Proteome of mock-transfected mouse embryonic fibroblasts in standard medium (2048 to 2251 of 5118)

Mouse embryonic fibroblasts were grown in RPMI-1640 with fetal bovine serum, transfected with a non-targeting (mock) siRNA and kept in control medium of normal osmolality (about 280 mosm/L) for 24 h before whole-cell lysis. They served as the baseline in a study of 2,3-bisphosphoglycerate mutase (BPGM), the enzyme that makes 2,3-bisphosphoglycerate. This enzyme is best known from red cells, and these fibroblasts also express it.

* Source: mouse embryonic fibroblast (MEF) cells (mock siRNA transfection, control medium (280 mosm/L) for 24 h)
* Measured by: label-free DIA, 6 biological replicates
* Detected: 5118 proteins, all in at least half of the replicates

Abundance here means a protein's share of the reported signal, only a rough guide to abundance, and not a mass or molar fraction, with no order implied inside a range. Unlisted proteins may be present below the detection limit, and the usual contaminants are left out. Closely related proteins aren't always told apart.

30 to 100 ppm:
{"symbol": "Add3", "name": "Gamma-adducin"}
{"symbol": "Akap8", "name": "A-kinase anchor protein 8"}
{"symbol": "Aldh16a1", "name": "Aldehyde dehydrogenase family 16 member A1"}
{"symbol": "Aldoc", "name": "Fructose-bisphosphate aldolase C"}
{"symbol": "Ampd2", "name": "AMP deaminase 2"}
{"symbol": "Anapc2", "name": "Anaphase-promoting complex subunit 2"}
{"symbol": "Anapc4", "name": "Anaphase-promoting complex subunit 4"}
{"symbol": "Ankfy1", "name": "Rabankyrin-5"}
{"symbol": "Ankrd17", "name": "Ankyrin repeat domain-containing protein 17"}
{"symbol": "Arhgef1", "name": "Rho guanine nucleotide exchange factor 1"}
{"symbol": "Asl", "name": "Argininosuccinate lyase"}
{"symbol": "Asph", "name": "Aspartyl/asparaginyl beta-hydroxylase"}
{"symbol": "Atp2b1", "name": "Plasma membrane calcium-transporting ATPase 1"}
{"symbol": "Atp6v1c1", "name": "V-type proton ATPase subunit C 1"}
{"symbol": "Atp6v1h", "name": "V-type proton ATPase subunit H"}
{"symbol": "Auh", "name": "Methylglutaconyl-CoA hydratase, mitochondrial"}
{"symbol": "Axl", "name": "Tyrosine-protein kinase receptor UFO"}
{"symbol": "Birc6", "name": "Dual E2 ubiquitin-conjugating enzyme/E3 ubiquitin-protein ligase BIRC6"}
{"symbol": "Bnip1", "name": "Vesicle transport protein SEC20"}
{"symbol": "Bola2", "name": "BolA-like protein 2"}
{"symbol": "Brox", "name": "BRO1 domain-containing protein BROX"}
{"symbol": "Cacul1", "name": "CDK2-associated and cullin domain-containing protein 1"}
{"symbol": "Capn1", "name": "Calpain-1 catalytic subunit"}
{"symbol": "Cast", "name": "Calpastatin"}
{"symbol": "Cavin3", "name": "Caveolae-associated protein 3"}
{"symbol": "Ccdc12", "name": "Coiled-coil domain-containing protein 12"}
{"symbol": "Ccdc50", "name": "Coiled-coil domain-containing protein 50"}
{"symbol": "Cd109", "name": "CD109 antigen"}
{"symbol": "Cd2bp2", "name": "CD2 antigen cytoplasmic tail-binding protein 2"}
{"symbol": "Cdk4", "name": "Cyclin-dependent kinase 4"}
{"symbol": "Cers5", "name": "Ceramide synthase 5"}
{"symbol": "Chrac1", "name": "Chromatin accessibility complex protein 1"}
{"symbol": "Chtf18", "name": "Chromosome transmission fidelity protein 18 homolog"}
{"symbol": "Cisd1", "name": "CDGSH iron-sulfur domain-containing protein 1"}
{"symbol": "Clasp1", "name": "CLIP-associating protein 1"}
{"symbol": "Clpb", "name": "Mitochondrial disaggregase"}
{"symbol": "Cmss1", "name": "Protein CMSS1"}
{"symbol": "Cobll1", "name": "Cordon-bleu protein-like 1"}
{"symbol": "Col12a1", "name": "Collagen alpha-1(XII) chain"}
{"symbol": "Col6a2", "name": "Collagen alpha-2(VI) chain"}
{"symbol": "Cox5a", "name": "Cytochrome c oxidase subunit 5A, mitochondrial"}
{"symbol": "Cox6b1", "name": "Cytochrome c oxidase subunit 6B1"}
{"symbol": "Cpsf4", "name": "Cleavage and polyadenylation specificity factor subunit 4"}
{"symbol": "Crnkl1", "name": "Crooked neck-like protein 1"}
{"symbol": "Csnk1e", "name": "Casein kinase I isoform epsilon"}
{"symbol": "Csrp2", "name": "Cysteine and glycine-rich protein 2"}
{"symbol": "Cstf2", "name": "Cleavage stimulation factor subunit 2"}
{"symbol": "Ctnnbl1", "name": "Beta-catenin-like protein 1"}
{"symbol": "Cux1", "name": "Homeobox protein cut-like 1"}
{"symbol": "Cyb5a", "name": "Cytochrome b5"}
{"symbol": "Czib", "name": "CXXC motif containing zinc binding protein"}
{"symbol": "Ddx52", "name": "Probable ATP-dependent RNA helicase DDX52"}
{"symbol": "Dhrs4", "name": "Dehydrogenase/reductase SDR family member 4"}
{"symbol": "Dlgap5", "name": "Disks large-associated protein 5"}
{"symbol": "Dpf2", "name": "Zinc finger protein ubi-d4"}
{"symbol": "Dpysl5", "name": "Dihydropyrimidinase-related protein 5"}
{"symbol": "Dus2", "name": "tRNA-dihydrouridine(20) synthase [NAD(P)+]-like"}
{"symbol": "Eif2b2", "name": "Translation initiation factor eIF2B subunit beta"}
{"symbol": "Eif3m", "name": "Eukaryotic translation initiation factor 3 subunit M"}
{"symbol": "Elac2", "name": "Zinc phosphodiesterase ELAC protein 2"}
{"symbol": "Elp3", "name": "Elongator complex protein 3"}
{"symbol": "Emc4", "name": "ER membrane protein complex subunit 4"}
{"symbol": "Emc8", "name": "ER membrane protein complex subunit 8"}
{"symbol": "Exoc4", "name": "Exocyst complex component 4"}
{"symbol": "Exosc10", "name": "Exosome complex component 10"}
{"symbol": "Fam32a", "name": "Protein FAM32A"}
{"symbol": "Fxr2", "name": "RNA-binding protein FXR2"}
{"symbol": "Gdpd1", "name": "Lysophospholipase D GDPD1"}
{"symbol": "Gmds", "name": "GDP-mannose 4,6 dehydratase"}
{"symbol": "Gmpr", "name": "GMP reductase 1"}
{"symbol": "Gna11", "name": "Guanine nucleotide-binding protein subunit alpha-11"}
{"symbol": "Gnl2", "name": "Nucleolar GTP-binding protein 2"}
{"symbol": "Gorasp2", "name": "Golgi reassembly-stacking protein 2"}
{"symbol": "Gpaa1", "name": "GPI-anchor transamidase component GPAA1"}
{"symbol": "Gprc5a", "name": "Retinoic acid-induced protein 3"}
{"symbol": "Gtf2b", "name": "Transcription initiation factor IIB"}
{"symbol": "Gtf2f1", "name": "General transcription factor IIF subunit 1"}
{"symbol": "H6pd", "name": "GDH/6PGL endoplasmic bifunctional protein"}
{"symbol": "Hdac2", "name": "Histone deacetylase 2"}
{"symbol": "Hint2", "name": "Adenosine 5'-monophosphoramidase HINT2"}
{"symbol": "Hnrnph2", "name": "Heterogeneous nuclear ribonucleoprotein H2"}
{"symbol": "Hspa1l", "name": "Heat shock 70 kDa protein 1-like"}
{"symbol": "Hspbap1", "name": "HSPB1-associated protein 1"}
{"symbol": "Huwe1", "name": "E3 ubiquitin-protein ligase HUWE1"}
{"symbol": "Idi1", "name": "Isopentenyl-diphosphate Delta-isomerase 1"}
{"symbol": "Ifitm3", "name": "Interferon-induced transmembrane protein 3"}
{"symbol": "Ikbip", "name": "Inhibitor of nuclear factor kappa-B kinase-interacting protein"}
{"symbol": "Impa2", "name": "Inositol monophosphatase 2"}
{"symbol": "Ints4", "name": "Integrator complex subunit 4"}
{"symbol": "Ipo11", "name": "Importin-11"}
{"symbol": "Irgm1", "name": "Immunity-related GTPase family M protein 1"}
{"symbol": "Iws1", "name": "Protein IWS1 homolog"}
{"symbol": "Kank2", "name": "KN motif and ankyrin repeat domain-containing protein 2"}
{"symbol": "Kif4", "name": "Chromosome-associated kinesin KIF4"}
{"symbol": "Kpna3", "name": "Importin subunit alpha-4"}
{"symbol": "Kpna6", "name": "Importin subunit alpha-7"}
{"symbol": "Las1l", "name": "Ribosomal biogenesis protein LAS1L"}
{"symbol": "Ldah", "name": "Lipid droplet-associated hydrolase"}
{"symbol": "Lemd3", "name": "Inner nuclear membrane protein Man1"}
{"symbol": "Lsm3", "name": "U6 snRNA-associated Sm-like protein LSm3"}
{"symbol": "Lxn", "name": "Latexin"}
{"symbol": "Lyrm4", "name": "LYR motif-containing protein 4"}
{"symbol": "Macf1", "name": "Microtubule-actin cross-linking factor 1, isoforms 1/2/3/4"}
{"symbol": "Mad1l1", "name": "Mitotic spindle assembly checkpoint protein MAD1"}
{"symbol": "Mak16", "name": "Protein MAK16 homolog"}
{"symbol": "Map4k4", "name": "Mitogen-activated protein kinase kinase kinase kinase 4"}
{"symbol": "Mcl1", "name": "Induced myeloid leukemia cell differentiation protein Mcl-1 homolog"}
{"symbol": "Mrpl1", "name": "Large ribosomal subunit protein uL1m"}
{"symbol": "Mrpl12", "name": "Large ribosomal subunit protein bL12m"}
{"symbol": "Mrpl23", "name": "Large ribosomal subunit protein uL23m"}
{"symbol": "Mrpl46", "name": "Large ribosomal subunit protein mL46"}
{"symbol": "Mrpl55", "name": "Large ribosomal subunit protein mL55"}
{"symbol": "Mrps27", "name": "Small ribosomal subunit protein mS27"}
{"symbol": "Mrps6", "name": "Small ribosomal subunit protein bS6m"}
{"symbol": "Nck2", "name": "Cytoplasmic protein NCK2"}
{"symbol": "Ncoa5", "name": "Nuclear receptor coactivator 5"}
{"symbol": "Ndufa12", "name": "NADH dehydrogenase [ubiquinone] 1 alpha subcomplex subunit 12"}
{"symbol": "Ndufa4", "name": "Cytochrome c oxidase subunit NDUFA4"}
{"symbol": "Ndufs7", "name": "NADH dehydrogenase [ubiquinone] iron-sulfur protein 7, mitochondrial"}
{"symbol": "Nfib", "name": "Nuclear factor 1 B-type"}
{"symbol": "Nfkb2", "name": "Nuclear factor NF-kappa-B p100 subunit"}
{"symbol": "Nfs1", "name": "Cysteine desulfurase"}
{"symbol": "Nif3l1", "name": "NIF3-like protein 1"}
{"symbol": "Nit2", "name": "Omega-amidase NIT2"}
{"symbol": "Nob1", "name": "RNA-binding protein NOB1"}
{"symbol": "Noc4l", "name": "Nucleolar complex protein 4 homolog"}
{"symbol": "Nol11", "name": "Nucleolar protein 11"}
{"symbol": "Nol6", "name": "Nucleolar protein 6"}
{"symbol": "Nptn", "name": "Neuroplastin"}
{"symbol": "Nrm", "name": "Nurim"}
{"symbol": "Nt5c2", "name": "Cytosolic purine 5'-nucleotidase"}
{"symbol": "Nub1", "name": "NEDD8 ultimate buster 1"}
{"symbol": "Nubp2", "name": "Cytosolic Fe-S cluster assembly factor NUBP2"}
{"symbol": "Nup188", "name": "Nucleoporin NUP188"}
{"symbol": "Ostf1", "name": "Osteoclast-stimulating factor 1"}
{"symbol": "Otud4", "name": "OTU domain-containing protein 4"}
{"symbol": "P3h1", "name": "Prolyl 3-hydroxylase 1"}
{"symbol": "Pak4", "name": "Serine/threonine-protein kinase PAK 4"}
{"symbol": "Papss1", "name": "Bifunctional 3'-phosphoadenosine 5'-phosphosulfate synthase 1"}
{"symbol": "Pin4", "name": "Peptidyl-prolyl cis-trans isomerase NIMA-interacting 4"}
{"symbol": "Pitpna", "name": "Phosphatidylinositol transfer protein alpha isoform"}
{"symbol": "Ppif", "name": "Peptidyl-prolyl cis-trans isomerase F, mitochondrial"}
{"symbol": "Ppil1", "name": "Peptidyl-prolyl cis-trans isomerase-like 1"}
{"symbol": "Ppme1", "name": "Protein phosphatase methylesterase 1"}
{"symbol": "Prkar2a", "name": "cAMP-dependent protein kinase type II-alpha regulatory subunit"}
{"symbol": "Prp4k", "name": "Serine/threonine-protein kinase PRP4 homolog"}
{"symbol": "Prpf38a", "name": "Pre-mRNA-splicing factor 38A"}
{"symbol": "Psmf1", "name": "Proteasome inhibitor PI31 subunit"}
{"symbol": "Ptgr1", "name": "Prostaglandin reductase 1"}
{"symbol": "Ptms", "name": "Parathymosin"}
{"symbol": "Ptpn13", "name": "Tyrosine-protein phosphatase non-receptor type 13"}
{"symbol": "Q8C3W1", "name": "Uncharacterized protein C1orf198 homolog"}
{"symbol": "Rab32", "name": "Ras-related protein Rab-32"}
{"symbol": "Rab3gap1", "name": "Rab3 GTPase-activating protein catalytic subunit"}
{"symbol": "Rbfox2", "name": "RNA binding protein fox-1 homolog 2"}
{"symbol": "Rbm19", "name": "Probable RNA-binding protein 19"}
{"symbol": "Rbm22", "name": "Pre-mRNA-splicing factor RBM22"}
{"symbol": "Rcl1", "name": "RNA 3'-terminal phosphate cyclase-like protein"}
{"symbol": "Rcn2", "name": "Reticulocalbin-2"}
{"symbol": "Rexo2", "name": "Oligoribonuclease, mitochondrial"}
{"symbol": "Rhot1", "name": "Mitochondrial Rho GTPase 1"}
{"symbol": "Rnf114", "name": "E3 ubiquitin-protein ligase RNF114"}
{"symbol": "Rpia", "name": "Ribose-5-phosphate isomerase"}
{"symbol": "Rrp15", "name": "RRP15-like protein"}
{"symbol": "Sardh", "name": "Sarcosine dehydrogenase, mitochondrial"}
{"symbol": "Sdcbp", "name": "Syntenin-1"}
{"symbol": "Sec23ip", "name": "SEC23-interacting protein"}
{"symbol": "Seh1l", "name": "Nucleoporin SEH1"}
{"symbol": "Setd3", "name": "Actin-histidine N-methyltransferase"}
{"symbol": "Sh3bp1", "name": "SH3 domain-binding protein 1"}
{"symbol": "Slc12a2", "name": "Solute carrier family 12 member 2"}
{"symbol": "Slc12a7", "name": "Solute carrier family 12 member 7"}
{"symbol": "Sltm", "name": "SAFB-like transcription modulator"}
{"symbol": "Smarcc2", "name": "SWI/SNF complex subunit SMARCC2"}
{"symbol": "Smarcd2", "name": "SWI/SNF-related matrix-associated actin-dependent regulator of chromatin subfamily D member 2"}
{"symbol": "Smndc1", "name": "Survival of motor neuron-related-splicing factor 30"}
{"symbol": "Smpd4", "name": "Sphingomyelin phosphodiesterase 4"}
{"symbol": "Snx5", "name": "Sorting nexin-5"}
{"symbol": "Stat3", "name": "Signal transducer and activator of transcription 3"}
{"symbol": "Stom", "name": "Stomatin"}
{"symbol": "Suclg2", "name": "Succinate--CoA ligase [GDP-forming] subunit beta, mitochondrial"}
{"symbol": "Tapbp", "name": "Tapasin"}
{"symbol": "Timm13", "name": "Mitochondrial import inner membrane translocase subunit Tim13"}
{"symbol": "Timm17b", "name": "Mitochondrial import inner membrane translocase subunit Tim17-B"}
{"symbol": "Timp3", "name": "Metalloproteinase inhibitor 3"}
{"symbol": "Tmtc3", "name": "Protein O-mannosyl-transferase TMTC3"}
{"symbol": "Tpx2", "name": "Targeting protein for Xklp2"}
{"symbol": "Trip10", "name": "Cdc42-interacting protein 4"}
{"symbol": "Trmt112", "name": "Multifunctional methyltransferase subunit TRM112-like protein"}
{"symbol": "Ubfd1", "name": "Ubiquitin domain-containing protein UBFD1"}
{"symbol": "Ubxn4", "name": "UBX domain-containing protein 4"}
{"symbol": "Utp3", "name": "Something about silencing protein 10"}
{"symbol": "Vnn1", "name": "Pantetheinase"}
{"symbol": "Vps26b", "name": "Vacuolar protein sorting-associated protein 26B"}
{"symbol": "Vta1", "name": "Vacuolar protein sorting-associated protein VTA1 homolog"}
{"symbol": "Wasf2", "name": "Actin-binding protein WASF2"}
{"symbol": "Wbp11", "name": "WW domain-binding protein 11"}
{"symbol": "Wdr6", "name": "tRNA (34-2'-O)-methyltransferase regulator WDR6"}
{"symbol": "Wdr74", "name": "WD repeat-containing protein 74"}
{"symbol": "Wipi2", "name": "WD repeat domain phosphoinositide-interacting protein 2"}
{"symbol": "Wrnip1", "name": "ATPase WRNIP1"}
{"symbol": "Xrcc6", "name": "X-ray repair cross-complementing protein 6"}
{"symbol": "Yif1b", "name": "Protein YIF1B"}
{"symbol": "Znf185", "name": "Zinc finger protein 185"}